**Rattus norvegicus Cleavage and polyadenylation specific factor 1 (Cpsf1) [A0A0G2JYV2]**

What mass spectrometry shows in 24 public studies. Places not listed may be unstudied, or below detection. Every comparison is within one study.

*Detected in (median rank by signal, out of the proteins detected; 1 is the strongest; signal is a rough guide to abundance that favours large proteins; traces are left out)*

thymus [no. 240 of 3800 (1 study)]
heart primordium [no. 950 of 7200 (1 study)]
primitive heart tube [no. 1300 of 7100 (1 study)]
RCS cells [no. 970 of 3400 (1 study)]
R28 cells [no. 1100 of 4200 (1 study)]
oligodendrocyte precursor cells [no. 1400 of 3400 (1 study)]
atrial cardiomyocytes [no. 1900 of 4400 (1 study)]
INS-1E cells [no. 3100 of 10000 (1 study)]
astrocytes [no. 1900 of 3700 (1 study)]
INS-1 cells [no. 2300 of 5000 (1 study)]
testis [no. 2400 of 5600 (1 study)]
liver [no. 2700 of 5400 (2 studies, 2000 to 3500)]
prostate [no. 2300 of 3900 (1 study)]
neurointermediate lobe of pituitary [no. 3400 of 7400 (2 studies, 2900 to 3900)]
spermatids [no. 2600 of 4200 (1 study)]
heart [no. 3300 of 6700 (1 study)]
PC12 cells [no. 2600 of 3900 (1 study)]
kidney [no. 3600 of 7300 (3 studies, 3500 to 4000)]
NR8383 cells [no. 3200 of 6000 (1 study)]
spermatocytes [no. 2900 of 4300 (1 study)]
Sertoli cells [no. 3100 of 4400 (1 study)]
bone marrow mesenchymal stromal cells [no. 4200 of 7300 (1 study)]
cerebellum molecular layer [no. 3600 of 5100 (1 study)]
frontal cortex [no. 4100 of 6700 (1 study)]
cultured neuronal cells [no. 4100 of 6300 (1 study)]

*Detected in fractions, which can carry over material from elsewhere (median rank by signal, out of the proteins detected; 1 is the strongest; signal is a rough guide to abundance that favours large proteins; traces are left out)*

INS-1E cells, nucleus [no. 640 of 9300 (1 study)]

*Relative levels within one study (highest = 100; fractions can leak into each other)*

testis 100, skeletal muscle 81, lung 47, kidney 47
fractions of INS-1E cells: nucleus 100, whole 8, membranes 5, cytoplasm 1

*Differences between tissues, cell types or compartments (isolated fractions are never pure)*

cytoplasm vs total lysate — Rattus norvegicus INS-1E cells — 7× lower (n=3)
membrane fraction vs total lysate — Rattus norvegicus INS-1E cells — 1.8× lower (n=3)
nucleus vs total lysate — Rattus norvegicus INS-1E cells — 12× higher (n=3)
leg muscle vs kidney — Rattus norvegicus — 1.9× higher (n=4)
testis vs kidney — Rattus norvegicus — 2.2× higher (n=4)